## COL7A1 (Collagen alpha-1(VII) chain), Homo sapiens

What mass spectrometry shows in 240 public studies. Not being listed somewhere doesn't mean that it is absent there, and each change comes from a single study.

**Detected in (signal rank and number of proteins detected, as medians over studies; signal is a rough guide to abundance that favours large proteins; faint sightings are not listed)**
- skin dermal-epidermal junction [no. 9 of 920 (1 study)]
- breast lobules [no. 24 of 900 (1 study)]
- HBLAK cells [no. 100 of 2400 (1 study)]
- soleus muscle [no. 170 of 5800 (1 study)]
- tooth dentine [no. 24 of 120 (1 study)]
- dermis [no. 120 of 1800 (2 studies, 110 to 130)]
- craniopharyngioma [no. 180 of 3600 (1 study)]
- N/TERT-1 keratinocytes [no. 310 of 6900 (1 study)]
- glomerulus [no. 150 of 1400 (3 studies, 140 to 1900)]
- gingiva [no. 220 of 1400 (1 study)]
- amnion [no. 290 of 2100 (1 study)]
- nasal mucosa [no. 490 of 4000 (1 study)]
- epidermal keratinocytes [no. 510 of 3400 (2 studies, 140 to 870)]
- vertebral bone [no. 170 of 360 (1 study)]
- esophagus [no. 540 of 3400 (5 studies, 230 to 830)]
- head and neck squamous cell carcinoma tumor [no. 890 of 9200 (1 study)]
- mammary gland [no. 300 of 950 (1 study)]
- NP/inner annulus fibrosus [no. 320 of 990 (1 study)]
- inner annulus fibrosus [no. 320 of 970 (1 study)]
- VM-Cub-1 cells [no. 520 of 2400 (1 study)]
- proximal tubular epithelial cells [no. 860 of 6400 (1 study)]
- nucleus pulposus [no. 330 of 830 (1 study)]
- esophageal epithelium [no. 590 of 2500 (1 study)]
- oral squamous cell carcinoma [no. 830 of 4600 (1 study)]
- high-grade glioma [no. 840 of 4600 (1 study)]
- oral squamous cell carcinoma tissue [no. 540 of 1700 (1 study)]
- kidney tubular epithelial cells [no. 1300 of 9200 (1 study)]
- bronchial epithelial cells (Homo sapiens with Severe acute respiratory syndrome-related coronavirus) [no. 1000 of 5400 (1 study)]
- OKF6/TERT1 cells [no. 920 of 4100 (1 study)]
- bronchial epithelial cells (Homo sapiens with Severe acute respiratory syndrome coronavirus 2) [no. 1100 of 5400 (1 study)]
- skin [no. 810 of 2900 (11 studies, middle half 200 to 1400)]
- RPTEC/TERT1 cells [no. 990 of 4000 (1 study)]
- DKFZ-BT40 cells [no. 1200 of 5600 (1 study)]
- LPS141 cells [no. 1300 of 6600 (1 study)]
- melanoma [no. 1300 of 6100 (2 studies, 670 to 1900)]
- tonsil [no. 1200 of 5000 (1 study)]
- outer annulus fibrosus [no. 660 of 1500 (1 study)]
- DKFZ-BT66 cells [no. 1300 of 5700 (1 study)]
- bronchial epithelial cells [no. 1100 of 3600 (2 studies, 880 to 1200)]
- LM3 cells [no. 1300 of 5300 (1 study)]
- epidermis of skin equivalent [no. 1100 of 3700 (1 study)]
- pericytes (Homo sapiens with Severe acute respiratory syndrome coronavirus 2) [no. 1500 of 6500 (1 study)]
- pericytes (Homo sapiens with Human immunodeficiency virus 1 with Severe acute respiratory syndrome coronavirus 2) [no. 1500 of 6500 (1 study)]
- breast [no. 740 of 1400 (5 studies, 23 to 4000)]
- bone marrow stromal stem cells [no. 1200 of 3700 (1 study)]
- pericytes [no. 1700 of 6500 (1 study)]
- HBEC3-KT cells [no. 1400 of 4600 (1 study)]
- SCC13 cells [no. 1400 of 4400 (1 study)]
- honeycomb cyst airway [no. 1300 of 3500 (1 study)]
- 3D bone model [no. 1300 of 3300 (1 study)]
- amniotic fluid [no. 920 of 1700 (2 studies, 840 to 990)]
- SaOS-2 cells [no. 1700 of 5400 (2 studies, 1400 to 2000)]
- fibroblasts (Homo sapiens with Murine respirovirus) [no. 2000 of 7300 (1 study)]
- skin fibroblasts [no. 1500 of 4100 (3 studies, 1400 to 1600)]
- QH cells [no. 1400 of 3500 (1 study)]
- colorectal tumor [no. 2500 of 10000 (1 study)]
- fibroblasts [no. 2100 of 7000 (2 studies, 2000 to 2200)]
- organotypic epidermis [no. 2000 of 6700 (1 study)]
- thyroid gland [no. 1600 of 4000 (1 study)]
- Caki-1 cells [no. 1200 of 2200 (1 study)]
- kidney tubulointerstitium [no. 2100 of 6800 (1 study)]
- giant cell tumor of bone cells [no. 2200 of 7000 (1 study)]
- breast tumor [no. 2300 of 6700 (1 study)]
- Hs 578T cells [no. 2100 of 5600 (2 studies, 470 to 3800)]
- CuFi-5 cells [no. 1700 of 3700 (1 study)]
- epithelium overlying fibroblastic foci [no. 1400 of 2500 (1 study)]
- HFE145 cells [no. 1400 of 2400 (1 study)]
- lung tumor [no. 2400 of 6800 (2 studies, 2000 to 2900)]
- ovarian carcinoma [no. 1900 of 4400 (1 study)]
- transplanted colon organoids [no. 2000 of 4700 (1 study)]
- tumor [no. 2400 of 6200 (1 study)]
- N/TERT keratinocytes [no. 2000 of 4700 (1 study)]
- H1792 cells [no. 1600 of 2900 (1 study)]
- small airway [no. 1500 of 2600 (1 study)]
- metastatic pancreatic ductal adenocarcinoma tumor [no. 2500 of 7000 (1 study)]
- olfactory mucosa [no. 1800 of 3300 (1 study)]
- dermal fibroblasts [no. 2400 of 6100 (2 studies, 2100 to 2700)]
- mesangial cells [no. 2600 of 6800 (1 study)]
- intestine [no. 1600 of 2600 (1 study)]
- HFF-1 cells (Homo sapiens with Monkeypox virus) [no. 1800 of 3000 (1 study)]
- BxPC-3 cells [no. 1900 of 3400 (2 studies)]
- lung [no. 2500 of 5900 (4 studies, 690 to 4400)]
- iPSC-derived dopaminergic neurons [no. 3000 of 8800 (1 study)]
- skeletal muscle fibers [no. 1800 of 3200 (1 study)]
- skin tumor [no. 2600 of 6500 (1 study)]
- SW1710 cells [no. 1700 of 2500 (1 study)]
- LM2 cells [no. 2900 of 7400 (1 study)]
- kidney tubules [no. 2500 of 5000 (1 study)]
- foreskin fibroblasts [no. 2500 of 4900 (2 studies, 1500 to 3400)]
- lung adenocarcinoma cells [no. 3000 of 7100 (2 studies, 2600 to 3300)]
- HFF-1 cells [no. 2300 of 4200 (2 studies, 1500 to 3100)]
- SUM159PT cells [no. 2600 of 5400 (2 studies, 1900 to 3400)]
- mesenchymal stem cells [no. 3000 of 6800 (1 study)]
- MDA-MB-231 cells [no. 3000 of 6400 (7 studies, 1800 to 6000)]
- KYSE-270 cells [no. 3400 of 8300 (1 study)]
- HK-2 cells (Homo sapiens with Severe acute respiratory syndrome coronavirus 2) [no. 2500 of 4300 (1 study)]
- bone marrow mesenchymal stem cells [no. 3200 of 7100 (1 study)]
- JSQ-3 cells [no. 2200 of 3300 (1 study)]
- limbal epithelial stem cells [no. 2500 of 4100 (1 study)]
- glioblastoma [no. 3600 of 8300 (2 studies, 2700 to 4500)]
- fibroblasts (Homo sapiens with Human betaherpesvirus 5) [no. 3300 of 6900 (1 study)]
- HaCaT cells [no. 3800 of 8400 (3 studies, 3100 to 6300)]
- PSN1 cells [no. 3900 of 8900 (1 study)]
- vertebra [no. 3200 of 5700 (1 study)]
- HLE-B3 cells [no. 2900 of 4600 (1 study)]
- granulosa cells [no. 3200 of 5700 (1 study)]
- KCNR cells [no. 4000 of 8700 (1 study)]
- OECM-1 cells [no. 3500 of 6700 (1 study)]
- SCaBER cells [no. 3200 of 5400 (1 study)]
- SK-N-SH cells (Homo sapiens with Severe acute respiratory syndrome coronavirus 2) [no. 3000 of 4600 (1 study)]
- HFF-1 cells (Homo sapiens with Human betaherpesvirus 5) [no. 3100 of 5100 (1 study)]
- HFFF2 cells [no. 3600 of 6700 (1 study)]
- A549 cells (Homo sapiens with Influenza A virus) [no. 4100 of 8600 (1 study)]
- intracellular in epithelial cells (Pseudomonas aeruginosa with Homo sapiens) [no. 2900 of 4200 (1 study)]
- TIG-3 cells [no. 3700 of 6700 (1 study)]
- Mast97 cells [no. 4300 of 8700 (1 study)]
- A-498 cells [no. 3900 of 7400 (1 study)]
- BJ-5ta cells [no. 3700 of 6400 (1 study)]
- MAST109 cells [no. 4300 of 8700 (1 study)]
- HaCaT cells (Homo sapiens with Human alphaherpesvirus 1) [no. 3800 of 6600 (1 study)]
- A549 cells [no. 4100 of 7700 (6 studies, 2500 to 5900)]
- colorectal adenoma [no. 3800 of 6300 (2 studies, 3600 to 3900)]
- iPSC-derived cardiomyocytes [no. 3900 of 6500 (3 studies, 680 to 4900)]
- cancer-associated fibroblasts [no. 3800 of 6400 (1 study)]
- MCF7 cells [no. 4500 of 8300 (1 study)]
- SU.86.86 cells [no. 4400 of 7900 (1 study)]
- RCC4 cells [no. 4000 of 6300 (1 study)]
- Calu-3 cells (Homo sapiens with Severe acute respiratory syndrome coronavirus 2) [no. 4300 of 7400 (1 study)]
- liver metastasis [no. 4300 of 7000 (1 study)]
- HFFF-TERT fibroblasts (Homo sapiens with Human betaherpesvirus 5) [no. 4600 of 7800 (1 study)]
- cervical squamous cell carcinoma cells [no. 4100 of 6300 (1 study)]
- liver sinusoidal endothelial cells [no. 4400 of 6800 (1 study)]
- osteoblasts [no. 4500 of 7100 (1 study)]
- osteosarcoma cells [no. 4600 of 7100 (1 study)]
- cancer cell lines [no. 4400 of 6600 (1 study)]
- pancreatic tumor [no. 5100 of 8200 (2 studies)]
- SW1990 cells [no. 4700 of 7000 (1 study)]
- Merkel cell carcinoma xenograft tumor (Homo sapiens with Mus musculus) [no. 5900 of 11000 (1 study)]
- valve interstitial cells [no. 5100 of 7600 (1 study)]
- urothelial cells (Homo sapiens with BK polyomavirus) [no. 5100 of 7500 (1 study)]
- urothelial cells [no. 5200 of 7500 (1 study)]
- lentoid bodies [no. 5700 of 8700 (1 study)]

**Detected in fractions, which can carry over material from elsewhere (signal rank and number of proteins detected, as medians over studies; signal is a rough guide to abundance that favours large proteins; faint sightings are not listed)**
- medulloblastoma cell lines, extracellular vesicles [no. 20 of 180 (1 study)]
- skin, soluble ECM extract [no. 41 of 700 (1 study)]
- A549 cells, culture medium [no. 60 of 1400 (3 studies, 44 to 410)]
- fibroblasts, culture medium [no. 58 of 620 (1 study)]
- cancer-associated fibroblasts, culture medium [no. 110 of 2300 (2 studies, 56 to 170)]
- lung, insoluble fraction [no. 95 of 1400 (1 study)]
- myotubes, culture medium [no. 130 of 2500 (1 study)]
- HPDE H6c7 cells, culture medium [no. 77 of 510 (1 study)]
- HNSCC cell lines, culture medium [no. 190 of 3000 (1 study)]
- ASC52telo cells, extracellular vesicles [no. 240 of 3700 (1 study)]
- stem cells from human exfoliated deciduous teeth, culture medium [no. 180 of 2100 (1 study)]
- colorectal cancer cell lines, culture medium [no. 280 of 4100 (1 study)]
- mesenchymal stem cells, culture medium [no. 140 of 950 (1 study)]
- N/TERT keratinocytes, cell surface [no. 240 of 2800 (1 study)]
- BxPC-3 cells, culture medium [no. 240 of 2600 (1 study)]
- dermis, salt-extractable matrix [no. 120 of 640 (1 study)]
- keratinocytes, culture medium [no. 210 of 1400 (2 studies, 190 to 230)]
- endometrial stromal cells, culture medium [no. 140 of 620 (1 study)]
- lung cancer cell lines, culture medium [no. 370 of 4100 (1 study)]
- mesenchymal stromal cells, extracellular vesicles [no. 270 of 2200 (1 study)]
- PANC-1 cells, culture medium [no. 280 of 2000 (2 studies, 78 to 480)]
- adipose-derived stem cells, culture medium [no. 180 of 700 (1 study)]
- dental pulp stem cells, culture medium [no. 340 of 2300 (1 study)]
- MDA-MB-231 cells, extracellular vesicles [no. 330 of 2100 (1 study)]
- glomerulus, extracellular matrix-enriched fraction [no. 240 of 1100 (1 study)]
- adipose-derived mesenchymal stromal cells, culture medium [no. 490 of 3700 (2 studies, 200 to 770)]
- pancreatic cancer cell lines, culture medium [no. 540 of 4100 (1 study)]
- induced pluripotent stem cells, culture medium [no. 340 of 1600 (1 study)]
- HBEC34-KT cells, culture medium [no. 400 of 1400 (1 study)]
- nasal epithelial cells, mucus [no. 700 of 4000 (1 study)]
- amniotic fluid, extracellular vesicles [no. 490 of 1900 (1 study)]
- bronchial epithelial cells, mucus [no. 730 of 4000 (1 study)]

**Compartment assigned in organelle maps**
- peroxisome (UniProt gives secreted and extracellular space) [CFBE41o- cells]
- endoplasmic reticulum (UniProt gives secreted and extracellular space) [A549 cells]
- plasma membrane [SGBS preadipocytes]

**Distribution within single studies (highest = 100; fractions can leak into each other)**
- kidney cancer cell lines 100, central nervous system cancer cell lines 69, bone cancer cell lines 51, urinary tract cancer cells 49, down to endometrium cancer cell lines 10
- SUM149PT cells 100, MDA-MB-157 cells 78, HCC38 cells 56, BT-20 cells 47, down to T47D cells 33
- RPMI-7951 cells 100, SK-MEL-3 cells 22, G-361 cells 18, A375 cells 18, down to SH-4 cells 17
- KYSE-270 cells 100, SU.86.86 cells 47
- cancer-associated fibroblasts culture medium 100, colorectal cancer cell lines culture medium 54, lung cancer cell lines culture medium 52, pancreatic cancer cell lines culture medium 50
- NCI-H1975 cells culture medium 100, NCI-H1437 cells culture medium 9
- GIN8 cells 100, GIN28 cells 85, astrocytes 51
- GIN8 cells membranes 100, GIN28 cells membranes 54, astrocytes membranes 30
- fractions of MDA-MB-231 cells: large extracellular vesicles 100, small extracellular vesicles 12, motile vesicles 12, blebbisomes 6

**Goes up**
- actinomycin D + nutlin-3a vs untreated, in human A549 lung carcinoma cells (lysate): 2-fold (n=3)
- bleomycin (60 ug/mL, 72 h) vs DMSO control, in human A549 lung adenocarcinoma cells: 2.4-fold (n=5)
- cisplatin vs dimethylformamide vehicle, in human A549 lung carcinoma cells: 2-fold (n=5)
- osteogenic induction for 14 days vs growth medium (day 0), mock control cells, in human ASC/TERT1 adipose-derived mesenchymal stem cells carrying an empty vector: 3.1-fold (n=3)
- LIN28B siRNA vs non-targeting control siRNA, in human Daoy medulloblastoma cells: 1.7-fold (n=3)
- IL-1β vs vehicle control, in human HaCaT keratinocyte cell pellets: 4.5-fold (n=5)
- TNF-α vs vehicle control, in human HaCaT keratinocyte cell pellets: 3.9-fold (n=5)
- TGFB1 (10 ng/mL, 48 h) vs untreated, in human HCCLM3 hepatocellular carcinoma cells: quantified only in TGFB1 (n=3)
- replicative senescent vs proliferative, both ATP-supplemented, in NP-40-insoluble fraction of human IMR90 lung fibroblasts: quantified only in Senescent ATP (n=4)
- replicative senescent vs proliferative, in NP-40-soluble fraction of human IMR90 lung fibroblasts: 1.9-fold (n=4)
- replicative senescent vs proliferative, both ATP-supplemented, in NP-40-soluble fraction of human IMR90 lung fibroblasts: 2.2-fold (n=4)
- replicative senescent vs proliferative, in total lysate of human IMR90 lung fibroblasts: 2.3-fold (n=4)
- hydrogen peroxide (2 h, lysed 24 h later) vs untreated, in proliferative early-passage human IMR90 lung fibroblasts: 1.6-fold (n=3)
- replicative senescent vs proliferative cells, in human IMR90 lung fibroblasts: 1.9-fold (n=4)
- replicative senescence vs proliferative cells, in human IMR90 lung fibroblasts: 2-fold (n=4)
- replicative senescence vs proliferative, in human IMR90 lung fibroblasts: 2.8-fold (n=4)
- replicative senescence vs proliferative, both treated with 8 uM Bortezomib for 4 h, in human IMR90 lung fibroblasts: 2.6-fold (n=4)
- day 6 vs day 0 of neuronal differentiation, in H9 human embryonic stem cells differentiating into induced neurons by NGN2 induction: 1.7-fold (n=2)
- day 8 vs day 0 of neuronal differentiation, in H9 human embryonic stem cells differentiating into induced neurons by NGN2 induction: 1.9-fold (n=2)
- day 10 vs day 0 of neuronal differentiation, in H9 human embryonic stem cells differentiating into induced neurons by NGN2 induction: 2.1-fold (n=2)
- day 12 vs day 0 of neuronal differentiation, in H9 human embryonic stem cells differentiating into induced neurons by NGN2 induction: 2.5-fold (n=2)
- ATG12 knockout vs wild type, in human H9 embryonic stem cell-derived induced neurons at day 20 of differentiation: 1.3-fold (n=4)
- Crohn's disease vs healthy control, in intestinal biopsies (ileum or colon) from newly diagnosed, treatment-naive patients and healthy controls: 1.9-fold (n=67)
- passage 0 vs day 17 of differentiation, in human induced pluripotent stem cells differentiated into keratinocytes in culture: 2.2-fold (n=5)
- TGF-β1 (48 h) vs untreated, in culture medium of human kidney PDGFRβ+ mesenchymal cells: 1.6-fold (n=3)
- TGF-β1 (72 h) vs untreated, in culture medium of human kidney PDGFRβ+ mesenchymal cells: 2-fold (n=3)
- TGF-β1 (96 h) vs untreated, in culture medium of human kidney PDGFRβ+ mesenchymal cells: 1.9-fold (n=3)
- squamous cell carcinoma vs adenocarcinoma, in early-stage non-small cell lung cancer tumours: 3-fold (n=32)
- squamous cell carcinoma vs adenocarcinoma, in primary non-small cell lung tumours from patients: 3.8-fold (n=24)
- 25% cell-free amniotic fluid vs none, both with TGFb, in human LX2 hepatic stellate cells: 1.7-fold (n=3)
- TGF-β1 vs untreated, in conditioned medium of human LX-2 hepatic stellate cell line: 1.8-fold (n=4)
- TGF-β1 (10 days) vs untreated, in human MCF10A cells: 1.4-fold (n=2)
- HPV8 E7 expression vs empty vector, in human N/TERT keratinocytes grown on fibronectin-coated dishes for 96 h: 1.8-fold (n=6)
- PMA-differentiated M0 macrophages vs undifferentiated THP-1 monocytes, in PMA-differentiated human THP-1 macrophages vs human THP-1 cells: quantified only in M0 (n=3)
- 10 µM ALGERNON (72 h) vs untreated, in human U251 glioblastoma cells: 2.1-fold (n=3)
- CKD stage 3 vs healthy controls, in urine of adult people: 2.4-fold (n=6)
- CKD stage 5 vs healthy controls, in urine of adult people: 2.9-fold (n=6)
- fibroid vs myometrium, in uterine fibroid tissue from women undergoing surgery vs uterine myometrium tissue from women undergoing surgery for uterine fibroids: 1.6-fold (n=39)

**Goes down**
- ITM2B knockdown vs control, in migrasomes purified from human 786-O renal carcinoma cells: 1.5-fold (n=3)
- influenza A virus infection (18 h) vs mock, in human A549 cells: 2.1-fold (n=3)
- about 26 weeks vs about 20 weeks of gestation, in albumin-depleted amniotic fluid from pregnant women: 1.6-fold (n=7)
- about 31-33 weeks vs about 20 weeks of gestation, in albumin-depleted amniotic fluid from pregnant women: 1.8-fold (n=7)
- ulipristal acetate (12 weeks) vs before treatment, in laser-capture microdissected lobular epithelium and peri-lobular stroma from breast tissue of premenopausal women: 1.9-fold (n=4)
- toxic epidermal necrolysis vs healthy skin, in pan-cytokeratin-positive keratinocytes laser-microdissected from FFPE skin biopsies of people: 3.1-fold (n=5)
- Barrett's esophagus vs normal esophagus, in esophageal biopsies from humans: 8.6-fold (n=5)
- invasive carcinoma vs FOXJ1-negative epithelium, in laser-microdissected epithelial cells from human fallopian tube lesions and high-grade serous carcinoma: 1.8-fold (n=6)
- narciclasine (24 h) vs DMSO, in human HMC3 microglial cells: 1.6-fold (n=3)
- day 2 vs day 0 of neuronal differentiation, in H9 human embryonic stem cells differentiating into induced neurons by NGN2 induction: 1.8-fold (n=2)
- palbociclib (7 days) vs DMSO, in serum-free culture medium of human MDA-MB-231 breast cancer cells: 2-fold (n=3)
- RMC-7977 (168 h) vs DMSO, in human PANC-1 pancreatic cancer cells: 1.5-fold (n=3)
- PC3 prostate cancer cells vs benign RWPE-1 cells, both in MEM, in human PC3 prostate cancer cells vs human RWPE-1 benign prostate epithelial cells: quantified only in RWPE-1 MEM (n=3)
- JNJ-64619178 plus indisulam (96 h) vs DMSO, in human PSN1 pancreatic cancer cells: 2.3-fold (n=8)
- differentiation for 10 days vs undifferentiated, wild type, in human SH-SY5Y neuroblastoma cells: quantified only in WT undifferentiated (n=3)
- 2 days after wounding vs 1 day after wounding, in full-thickness skin biopsies from leg wounds of healthy older adults: 1.4-fold (n=14)
- 7 days after wounding vs 1 day after wounding, in full-thickness skin biopsies from leg wounds of healthy older adults: 1.5-fold (n=14)
- MZ1-resistant vs parental, in human SUM159 breast cancer cells: 14-fold (n=4)
- MVA infection (12 h) vs mock-infected (12 h), in PMA-differentiated human THP-1 macrophages: 1.7-fold (n=2)
- MVA infection with cytosine arabinoside (12 h) vs mock-infected (12 h), in PMA-differentiated human THP-1 macrophages: 1.8-fold (n=2)
- GRASP55 knockout vs wild type, in secreted proteins in culture medium of human WI-26 fibroblasts: 1.5-fold (n=4)
- aging vs control, in human WI-38 fibroblast cells: 2.8-fold

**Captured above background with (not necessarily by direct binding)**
- nanoparticle set A enrichment vs no nanoparticles, in human cerebrospinal fluid peptides in the flow-through of mixed-mode anion exchange glycopeptide enrichment: quantified only in Nanoparticle A (n=2)

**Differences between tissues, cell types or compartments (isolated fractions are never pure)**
- cerebrospinal fluid vs blood plasma, medulloblastoma patients, in Homo sapiens extracellular vesicles: 2-fold higher (n=3)
- cultured fibroblasts vs cultured keratinocytes, in Homo sapiens: 3.5-fold lower (n=5)
- blood vessels vs alveoli, in laser-microdissected formalin-fixed paraffin-embedded lung sections from people with idiopathic pulmonary fibrosis: 13-fold higher (n=3)
- extracellular vesicle fraction vs soluble factor fraction, in serum-free conditioned medium of human MRC5 lung fibroblasts: 3.9-fold higher (n=5)